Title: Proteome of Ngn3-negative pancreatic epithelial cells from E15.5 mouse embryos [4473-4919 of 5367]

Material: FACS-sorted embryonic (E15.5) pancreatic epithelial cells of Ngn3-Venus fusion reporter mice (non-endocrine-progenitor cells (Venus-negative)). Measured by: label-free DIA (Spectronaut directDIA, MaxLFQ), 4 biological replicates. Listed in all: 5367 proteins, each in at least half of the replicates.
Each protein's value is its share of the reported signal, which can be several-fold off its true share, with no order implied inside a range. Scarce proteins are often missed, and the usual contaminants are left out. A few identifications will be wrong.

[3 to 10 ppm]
RIKEN cDNA 0610012G03 gene (0610012G03Rik); UPF0538 protein C2orf76 homolog (3110009E18Rik); Isoform of Q8BH50, RNF111_N domain-containing protein (8030462N17Rik); APOBEC1 complementation factor (A1cf); UPF0688 protein C1orf174 homolog (A430005L14Rik); Active breakpoint cluster region-related protein (Abr); Actin-related protein 8 (Actr8); ATPase family gene 2 protein homolog A (Afg2a); Aftiphilin (Aftph); Isoform of A2ASQ1, Agrin (Agrn); Allograft inflammatory factor 1-like (Aif1l); A-kinase anchor protein 1, mitochondrial (Akap1); RNA demethylase ALKBH5 (Alkbh5); Alpha-ketoglutarate-dependent dioxygenase alkB homolog 7, mitochondrial (Alkbh7); Ankyrin repeat domain-containing protein 10 (Ankrd10); Ankyrin repeat domain-containing protein 13A (Ankrd13a); Ankyrin repeat and SAM domain-containing protein 1A (Anks1a); AP-4 complex subunit beta-1 (Ap4b1); Rho GTPase-activating protein 12 (Arhgap12); Rho guanine nucleotide exchange factor 10 (Arhgef10); AT-rich interactive domain-containing protein 3A (Arid3a); AT-rich interactive domain-containing protein 4B (Arid4b); Aryl hydrocarbon receptor nuclear translocator (Arnt); Splicing regulator ARVCF (Arvcf); Ankyrin repeat and SOCS box protein 6 (Asb6); Activating signal cointegrator 1 complex subunit 2 (Ascc2); Isoform of Q8R0S1, Cyclic AMP-dependent transcription factor ATF-7 (Atf7).
Autophagy-related protein 2 homolog A (Atg2a); Renin receptor (Atp6ap2); All-trans retinoic acid-induced differentiation factor (Atraid); BAG family molecular chaperone regulator 3 (Bag3); BAR/IMD domain-containing adapter protein 2 (Baiap2); Bromodomain adjacent to zinc finger domain protein 2A (Baz2a); Bcl-2-like protein 1 (Bcl2l1); Mitochondrial chaperone BCS1 (Bcs1l); BEN domain-containing protein 3 (Bend3); Bone morphogenetic protein 1 (Bmp1); Bromodomain-containing protein 7 (Brd7); BRO1 domain-containing protein BROX (Brox); Mitotic checkpoint serine/threonine-protein kinase BUB1 beta (Bub1b); Calcium/calmodulin-dependent protein kinase type II subunit delta (Camk2d); Soluble calcium-activated nucleotidase 1 (Cant1); Coiled-coil domain-containing protein 174 (Ccdc174); Coiled-coil domain-containing protein 85C (Ccdc85c); Coiled-coil domain-containing protein 90B, mitochondrial (Ccdc90b); Coiled-coil domain-containing protein 97 (Ccdc97); Cholecystokinin receptor type A (Cckar); CCN family member 1 (Ccn1); Vacuolar fusion protein CCZ1 homolog (Ccz1); Cell division cycle protein 27 homolog (Cdc27); Serine/threonine-protein kinase MRCK beta (Cdc42bpb); CDAN1-interacting nuclease 1 (Cdin1); Cyclin-dependent kinase 13 (Cdk13); Cyclin-dependent kinase 18 (Cdk18).
CDK5 regulatory subunit-associated protein 2 (Cdk5rap2); CDKN2A-interacting protein (Cdkn2aip); Centromere protein K (Cenpk); Centrosomal protein of 170 kDa protein B (Cep170b); Centrosome-associated protein CEP250 (Cep250); Centrosomal protein of 68 kDa (Cep68); Secretogranin-1 (Chgb); Charged multivesicular body protein 6 (Chmp6); Cytosolic iron-sulfur assembly component 2A (Ciao2a); Cytosolic iron-sulfur assembly component 2B (Ciao2b); Cap-specific mRNA (nucleoside-2'-O-)-methyltransferase 1 (Cmtr1); Calponin-2 (Cnn2); Metal transporter CNNM3 (Cnnm3); CCR4-NOT transcription complex subunit 4 (Cnot4); Cordon-bleu protein-like 1 (Cobll1); Collagen alpha-1(XII) chain (Col12a1); Collagen alpha-2(IV) chain (Col4a2); Collectin-12 (Colec12); COP9 signalosome complex subunit 7b (Cops7b); Coronin-1A (Coro1a); Cytochrome c oxidase assembly protein COX19 (Cox19); Cytochrome c oxidase subunit 7A2-like, mitochondrial (Cox7a2l); Carnitine O-palmitoyltransferase 1, liver isoform (Cpt1a); Dihydropyrimidinase-related protein 1 (Crmp1); D-ribitol-5-phosphate cytidylyltransferase (Crppa); Cleavage stimulation factor subunit 2 tau variant (Cstf2t); RNA polymerase II subunit A C-terminal domain phosphatase (Ctdp1).
CTD small phosphatase-like protein 2 (Ctdspl2); CBP80/20-dependent translation initiation factor (Ctif); Copper homeostasis protein cutC homolog (Cutc); Cytoglobin (Cygb); Cysteine and histidine-rich protein 1 (Cyhr1); Death-associated protein kinase 3 (Dapk3); DDB1- and CUL4-associated factor 11 (Dcaf11); DDB1- and CUL4-associated factor 5 (Dcaf5); L-xylulose reductase (Dcxr); DET1- and DDB1-associated protein 1 (Dda1); DENN domain-containing protein 10 (Dennd10); Trans-1,2-dihydrobenzene-1,2-diol dehydrogenase (Dhdh); RNA helicase (Dhx16); Probable ATP-dependent RNA helicase DHX34 (Dhx34); RNA helicase (Dhx38); Death-inducer obliterator 1 (Dido1); DmX-like protein 1 (Dmxl1); DnaJ homolog subfamily C member 1 (Dnajc1); Dedicator of cytokinesis protein 6 (Dock6); Deoxyhypusine hydroxylase (Dohh); Dipeptidyl peptidase 9 (Dpp9); E3 ubiquitin-protein ligase DTX3L (Dtx3l); ER degradation-enhancing alpha-mannosidase-like protein 2 (Edem2); Polycomb protein EED (Eed); Eukaryotic translation initiation factor 2-alpha kinase 3 (Eif2ak3); Engulfment and cell motility protein 3 (Elmo3); Elongator complex protein 4 (Elp4).
Elongator complex protein 6 (Elp6); Echinoderm microtubule-associated protein-like 1 (Eml1); Echinoderm microtubule-associated protein-like 3 (Eml3); Cytosolic endo-beta-N-acetylglucosaminidase (Engase); Ectonucleotide pyrophosphatase/phosphodiesterase family member 1 (Enpp1); Ectonucleoside triphosphate diphosphohydrolase 3 (Entpd3); E1A-binding protein p400 (Ep400); Band 4.1-like protein 4B (Epb41l4b); Epidermal growth factor receptor kinase substrate 8-like protein 1 (Eps8l1); ETS domain-containing transcription factor ERF (Erf); Erlin-1 (Erlin1); Endoplasmic reticulum resident protein 27 (Erp27); Splicing factor ESS-2 homolog (Ess2); Extended synaptotagmin-1 (Esyt1); Exocyst complex component 4 (Exoc4); Exocyst complex component 8 (Exoc8); Fatty acid-binding protein, heart (Fabp3); FAS-associated death domain protein (Fadd); Fumarylacetoacetase (Fah); Protein FAM114A2 (Fam114a2); Protein FAM193A (Fam193a); Fanconi anemia group D2 protein homolog (Fancd2); Isoform of Q91VS8, FERM domain-containing protein (Farp2); FAD synthase (Flad1); Fibronectin (Fn1); Fibronectin type III domain-containing protein 3B (Fndc3b); Hepatocyte nuclear factor 3-gamma (Foxa3).
Folylpolyglutamate synthase, mitochondrial (Fpgs); FERM domain-containing protein 8 (Frmd8); Alpha-(1,6)-fucosyltransferase (Fut8); N-acetylgalactosamine-6-sulfatase (Galns); Transcription factor GATA-4 (Gata4); GRIP and coiled-coil domain-containing protein 1 (Gcc1); G kinase-anchoring protein 1 (Gkap1); Glucosamine-6-phosphate deaminase 2 (Gnpda2); Golgin subfamily A member 1 (Golga1); GPN-loop GTPase 1 (Gpn1); G-protein coupled receptor-associated sorting protein 1 (Gprasp1); General transcription factor IIH subunit 2 (Gtf2h2); Transcription factor IIIA (Gtf3a); Guanylate cyclase soluble subunit beta-1 (Gucy1b1); H-2 class I histocompatibility antigen, K-B alpha chain (H2-K1); Isoform of P84244, Histone H3 (H3f3a); Factor VII-activating protease (Habp2); Histidine ammonia-lyase (Hal); HAUS augmin-like complex subunit 7 (Haus7); Haloacid dehalogenase-like hydrolase domain-containing 5 (Hdhd5); Protein Hook homolog 3 (Hook3); Heparan sulfate 2-O-sulfotransferase 1 (Hs2st1); HSPB1-associated protein 1 (Hspbap1); Huntingtin (Htt); Intraflagellar transport protein 27 homolog (Ift27); Intraflagellar transport protein 81 homolog (Ift81); NF-kappa-B essential modulator (Ikbkg).
Inositol polyphosphate 1-phosphatase (Inpp1); Insulin-2 (Ins2); Importin-13 (Ipo13); IQ motif and SEC7 domain-containing protein 1 (Iqsec1); Iron-responsive element-binding protein 2 (Ireb2); Integrin alpha-1 (Itga1); Integrin beta-6 (Itgb6); Protein JTB (Jtb); Histone acetyltransferase KAT2A (Kat2a); Potassium channel, subfamily K, member 16 (Kcnk16); Lysine-specific demethylase 3B (Kdm3b); Lysine-specific demethylase 5C (Kdm5c); Protein KHNYN (Khnyn); Kinesin-associated protein 3 (Kifap3); Kin of IRRE-like protein 1 (Kirrel1); Kinesin light chain 4 (Klc4); Kelch domain-containing protein 2 (Klhdc2); Lysine-rich nucleolar protein 1 (Knop1); Kinetochore-associated protein 1 (Kntc1); Ragulator complex protein LAMTOR2 (Lamtor2); Low-density lipoprotein receptor (Ldlr); Leukocyte receptor cluster member 8 homolog (Leng8); Galectin-3 (Lgals3); VIP36-like protein (Lman2l); Lon protease homolog 2, peroxisomal (Lonp2); Phosphatidate phosphatase LPIN3 (Lpin3); LRAT domain-containing 1 (Lratd2).
Lactotransferrin (Ltf); Complex III assembly factor LYRM7 (Lyrm7); Leucine zipper putative tumor suppressor 2 (Lzts2); Mitogen-activated protein kinase kinase kinase 4 (Map3k4); Mitogen-activated protein kinase kinase kinase kinase 5 (Map4k5); Microtubule-associated serine/threonine-protein kinase 3 (Mast3); Myelin basic protein (Mbp); Germinal-center associated nuclear protein (Mcm3ap); Midasin (Mdn1); Mediator of RNA polymerase II transcription subunit 1 (Med1); Mediator of RNA polymerase II transcription subunit 12 (Med12); Mediator of RNA polymerase II transcription subunit 21 (Med21); Mediator of RNA polymerase II transcription subunit 25 (Med25); Mediator of RNA polymerase II transcription subunit 29 (Med29); Myocyte-specific enhancer factor 2D (Mef2d); Homeobox protein Meis2 (Meis2); 7SK snRNA methylphosphate capping enzyme (Mepce); N(6)-adenosine-methyltransferase non-catalytic subunit METTL14 (Mettl14); rRNA N(6)-adenosine-methyltransferase METTL5 (Mettl5); MAX gene-associated protein (Mga); UPF0449 protein C19orf25 homolog (MGI:1913624); Uncharacterized protein C6orf132 homolog (MGI:2146908); Methylated-DNA--protein-cysteine methyltransferase (Mgmt); E3 ubiquitin-protein ligase MIB1 (Mib1); [F-actin]-monooxygenase MICAL1 (Mical1); Mitochondrial intermediate peptidase (Mipep); Muskelin (Mkln1).
Protein AF-9 (Mllt3); MORC family CW-type zinc finger protein 3 (Morc3); MRG/MORF4L-binding protein (Mrgbp); Large ribosomal subunit protein mL66 (Mrps18a); Small ribosomal subunit protein mS33 (Mrps33); Myocardin-related transcription factor B (Mrtfb); 5-formyltetrahydrofolate cyclo-ligase (Mthfsl); Myotubularin-related protein 12 (Mtmr12); Myotubularin-related protein 9 (Mtmr9); NADH-ubiquinone oxidoreductase chain 4 (Mtnd4); Poly(A) RNA polymerase, mitochondrial (Mtpap); Peptide chain release factor 1-like, mitochondrial (Mtrf1l); Matrix-remodeling-associated protein 7 (Mxra7); Myeloid differentiation primary response protein MyD88 (Myd88); Unconventional myosin-Id (Myo1d); N-acetylglucosamine-1-phosphodiester alpha-N-acetylglucosaminidase (Nagpa); Calponin-homology (CH) domain-containing protein (Nav2); Condensin-2 complex subunit D3 (Ncapd3); F-box only protein 50 (Nccrp1); Neutral cholesterol ester hydrolase 1 (Nceh1); Nuclear receptor coactivator 2 (Ncoa2); Isoform of Q9JL19, Nucleic_acid_bd domain-containing protein (Ncoa6); Neurofilament light polypeptide (Nefl); Neurofilament medium polypeptide (Nefm); Nipped-B-like protein (Nipbl); Nicotinamide/nicotinic acid mononucleotide adenylyltransferase 3 (Nmnat3); Nitric oxide-associated protein 1 (Noa1).
Nucleolar complex protein 3 homolog (Noc3l); Polynucleotide 5'-hydroxyl-kinase NOL9 (Nol9); Nucleolar MIF4G domain-containing protein 1 (Nom1); Neurogenic locus notch homolog protein 1 (Notch1); Nuclear receptor subfamily 2 group C member 1 (Nr2c1); Nuclear receptor subfamily 5 group A member 2 (Nr5a2); Isoform of O88491, Histone-lysine N-methyltransferase, H3 lysine-36-specific (Nsd1); tRNA (cytosine(72)-C(5))-methyltransferase NSUN6 (Nsun6); Nucleolar and spindle-associated protein 1 (Nusap1); Prolyl 3-hydroxylase OGFOD1 (Ogfod1); Metalloendopeptidase OMA1, mitochondrial (Oma1); Oxysterol-binding protein-related protein 1 (Osbpl1a); Oxysterol-binding protein-related protein 2 (Osbpl2); Putative monooxygenase p33MONOX (P33monox); Proton-activated chloride channel (Pacc1); Paladin (Pald1); Peptidyl-glycine alpha-amidating monooxygenase (Pam); Inactive serine protease PAMR1 (Pamr1); 4'-phosphopantetheine phosphatase (Pank4); PAS domain-containing serine/threonine-protein kinase (Pask); PAX3- and PAX7-binding protein 1 (Paxbp1); PAX-interacting protein 1 (Paxip1); Isoform of Q9CXN7, Phenazine biosynthesis-like domain-containing protein 2 (Pbld2); PCNA-associated factor (Pclaf); cGMP-specific 3',5'-cyclic phosphodiesterase (Pde5a); [Pyruvate dehydrogenase [acetyl-transferring]]-phosphatase 1, mitochondrial (Pdp1); PDZ domain-containing protein 8 (Pdzd8).
Peroxisomal ATPase PEX6 (Pex6); Pleckstrin homology-like domain family B member 2 (Phldb2); Phytanoyl-CoA dioxygenase domain-containing protein 1 (Phyhd1); 5-phosphohydroxy-L-lysine phospho-lyase (Phykpl); E3 SUMO-protein ligase PIAS1 (Pias1); Phosphatidylinositol 4,5-bisphosphate 3-kinase catalytic subunit alpha isoform (Pik3ca); Phosphatidylinositol 3-kinase regulatory subunit alpha (Pik3r1); Phosphoinositide 3-kinase regulatory subunit 4 (Pik3r4); E3 ubiquitin-protein ligase Praja-2 (Pja2); Plakophilin-2 (Pkp2); 85/88 kDa calcium-independent phospholipase A2 (Pla2g6); Phospholipase A and acyltransferase 3 (Plaat3); Isoform of Q91UZ1, Phosphoinositide phospholipase C (Plcb4); Plexin-A1 (Plxna1); HMG box domain-containing protein (Pms1); Arginine/serine-rich protein PNISR (Pnisr); Podocalyxin (Podxl); DNA-directed RNA polymerase II subunit RPB4 (Polr2d); DNA-directed RNA polymerase III subunit RPC5 (Polr3e); Protein O-mannose kinase (Pomk); Periphilin-1 (Pphln1); Inositol hexakisphosphate and diphosphoinositol-pentakisphosphate kinase 2 (Ppip5k2); Periplakin (Ppl); Protoporphyrinogen oxidase (Ppox); Protein phosphatase 1 regulatory subunit 12C (Ppp1r12c); PR domain zinc finger protein 10 (Prdm10); Protein arginine N-methyltransferase 9 (Prmt9).
Proline dehydrogenase 1, mitochondrial (Prodh); Peripherin (Prph); Proline-rich protein 12 (Prr12); Homologous-pairing protein 2 homolog (Psmc3ip); Pancreas transcription factor 1 subunit alpha (Ptf1a); Peroxidasin homolog (Pxdn); Isoform of Q9ET01, Alpha-1,4 glucan phosphorylase (Pygl); Peptide YY (Pyy); Ras-related protein Rab-12 (Rab12); Ras-related protein Rab-27B (Rab27b); Ras-related protein Rab-8B (Rab8b); Geranylgeranyl transferase type-2 subunit beta (Rabggtb); Ral GTPase-activating protein subunit beta (Ralgapb); Isoform of Q3UHC1, Rap guanine nucleotide exchange factor (GEF) 1 (Rapgef1); Ras association (RalGDS/AF-6) and pleckstrin homology domains 1 (Raph1); Probable arginine--tRNA ligase, mitochondrial (Rars2); RanBP-type and C3HC4-type zinc finger-containing protein 1 (Rbck1); RNA-binding protein 12B-B (Rbm12b2); Probable RNA-binding protein 19 (Rbm19); RNA-binding protein 33 (Rbm33); RNA-binding protein 34 (Rbm34); RNA-binding protein 45 (Rbm45); Arginine-glutamic acid dipeptide repeats protein (Rere); RNA exonuclease 4 (Rexo4); Serine/threonine-protein kinase RIO1 (Riok1); Receptor-interacting serine/threonine-protein kinase 3 (Ripk3); RING finger protein 141 (Rnf141).
mRNA-capping enzyme (Rngtt); RNA-binding region-containing protein 3 (Rnpc3); Isoform of P70336, Rho-associated protein kinase 2 (Rock2); Ribosomal protein S6 kinase alpha-4 (Rps6ka4); Regulatory-associated protein of mTOR (Rptor); Ras-responsive element-binding protein 1 (Rreb1); Lysine-specific demethylase 9 (Rsbn1); Arginine/serine-rich coiled-coil protein 2 (Rsrc2); Replication termination factor 2 (Rtf2); Protein S100-A14 (S100a14); Histone deacetylase complex subunit SAP30L (Sap30l); Myotubularin-related protein 5 (Sbf1); Splicing factor, arginine/serine-rich 19 (Scaf1); Protein SCAI (Scai); Isoform of Q8CFE4, Protein kinase domain-containing protein (Scyl2); Protein SDA1 homolog (Sdad1); Short-chain dehydrogenase/reductase family 9C member 7 (Sdr9c7); Serine dehydratase-like (Sdsl); Selenoprotein N (Selenon); Sentrin-specific protease 7 (Senp7); Septin-6 (Septin6); Protein Z-dependent protease inhibitor (Serpina10); Histone-lysine N-methyltransferase SETD1A (Setd1a); Histone-lysine N-methyltransferase SETDB1 (Setdb1); SH2 domain-containing adapter protein B (Shb); SIN3-HDAC complex-associated factor (Sinhcaf); NAD-dependent protein deacylase sirtuin-6 (Sirt6).
S-phase kinase-associated protein 2 (Skp2); Adenosine 3'-phospho 5'-phosphosulfate transporter 1 (Slc35b2); Probable RNA polymerase II nuclear localization protein SLC7A6OS (Slc7a6os); Sodium/hydrogen exchanger 6 (Slc9a6); Pre-mRNA-splicing factor SLU7 (Slu7); Mothers against decapentaplegic homolog 3 (Smad3); SWI/SNF-related matrix-associated actin-dependent regulator of chromatin subfamily A containing DEAD/H box 1 (Smarcad1); Structural maintenance of chromosomes protein 5 (Smc5); Nonsense-mediated mRNA decay factor SMG5 (Smg5); Vinexin (Sorbs3); Spastin (Spast); Kinetochore protein Spc25 (Spc25); Protein Spindly (Spdl1); Mitochondrial inner membrane m-AAA protease component paraplegin (Spg7); Spindlin-1 (Spin1); Kunitz-type protease inhibitor 1 (Spint1); Kunitz-type protease inhibitor 2 (Spint2); Spectrin beta chain (Sptbn2); Stefin-1 (Stfa1); Spermatid perinuclear RNA-binding protein (Strbp); Syntaxin-7 (Stx7); Syntaxin-binding protein 3 (Stxbp3); Syntaxin-binding protein 5 (Stxbp5); Supervillin (Svil); Synergin gamma (Synrg); Transforming acidic coiled-coil-containing protein 3 (Tacc3); Transcriptional adapter 3 (Tada3).
Transcription initiation factor TFIID subunit 6 (Taf6); Phosphatidate cytidylyltransferase, mitochondrial (Tamm41); Serine/threonine-protein kinase TAO1 (Taok1); TBC1 domain family member 1 (Tbc1d1); TBC1 domain family member 13 (Tbc1d13); Transcription factor 20 (Tcf20); L-threonine 3-dehydrogenase, mitochondrial (Tdh); Tectonin beta-propeller repeat-containing protein 1 (Tecpr1); Transforming growth factor beta-1-induced transcript 1 protein (Tgfb1i1); Tight junction-associated protein 1 (Tjap1); Transmembrane emp24 domain-containing protein 5 (Tmed5); Transmembrane protein 102 (Tmem102); Transmembrane protein 106B (Tmem106b); Transmembrane protein 119 (Tmem119); Transmembrane protein 176B (Tmem176b); Transmembrane and ubiquitin-like domain-containing protein 1 (Tmub1); Trinucleotide repeat-containing gene 6A protein (Tnrc6a); E3 ubiquitin ligase TRAF3IP2 (Traf3ip2); Transcription intermediary factor 1-alpha (Trim24); Cdc42-interacting protein 4 (Trip10); GRIP domain-containing protein (Trip11); tRNA (guanine(27)-N(2))-dimethyltransferase (Trmt1l); tRNA (adenine(58)-N(1))-methyltransferase catalytic subunit TRMT61A (Trmt61a); Gamma-tubulin complex component 4 (Tubgcp4); Uveal autoantigen with coiled-coil domains and ankyrin repeats (Uaca); Ubiquitin-associated domain-containing protein 1 (Ubac1); UBX domain-containing protein 6 (Ubxn6).
Uridine-cytidine kinase 1 (Uck1); Uridine-cytidine kinase-like 1 (Uckl1); Smg4_UPF3 domain-containing protein (Upf3b); Urb2 domain-containing protein (Urb2); Ubiquitin carboxyl-terminal hydrolase 48 (Usp48); Probable U3 small nucleolar RNA-associated protein 11 (Utp11); U3 small nucleolar RNA-associated protein 25 homolog (Utp25); Valine--tRNA ligase, mitochondrial (Vars2); Synaptic vesicle membrane protein VAT-1 homolog-like (Vat1l); Villin-1 (Vil1); Spermatogenesis-defective protein 39 homolog (Vipas39); Pantetheinase (Vnn1); Vacuolar protein sorting-associated protein 33A (Vps33a); Vacuolar protein sorting-associated protein 33B (Vps33b); VPS35 endosomal protein-sorting factor-like (Vps35l); Vacuolar protein sorting-associated protein 37A (Vps37a); Vacuolar protein sorting-associated protein 37B (Vps37b); Vacuolar protein sorting-associated protein 53 homolog (Vps53); WW domain-containing adapter protein with coiled-coil (Wac); WD repeat-containing protein 53 (Wdr53); WD repeat-containing protein 90 (Wdr90); Wolframin (Wfs1); Isoform of Q3UH66, Non-specific serine/threonine protein kinase (Wnk2); Isoform of P22561, Wilms tumor protein homolog (Wt1); Isoform of P97789, 5'-3' exoribonuclease 1 (Xrn1); Protein YIPF6 (Yipf6); Zinc finger and BTB domain-containing protein 14 (Zbtb14).
Zinc finger CCCH type-containing 7B (Zc3h7b); Zinc finger E-box-binding homeobox 2 (Zeb2); Isoform of E9Q1A5, Zinc finger protein 384 (Zfp384); Zinc finger CCCH-type with G patch domain-containing protein (Zgpat); Zinc fingers and homeoboxes protein 2 (Zhx2); Zinc finger, imprinted 1 (Zim1); Zinc finger protein with KRAB and SCAN domains 3 (Zkscan3); Zinc finger MYM-type protein 3 (Zmym3); Zinc finger protein 219 (Znf219); Zinc finger protein 260 (Znf260); Zinc finger protein 629 (Znf629); Zinc finger protein 668 (Znf668); Zinc finger protein 787 (Znf787); Zinc finger SWIM domain-containing protein 8 (Zswim8); Zinc finger ZZ-type and EF-hand domain-containing protein 1 (Zzef1).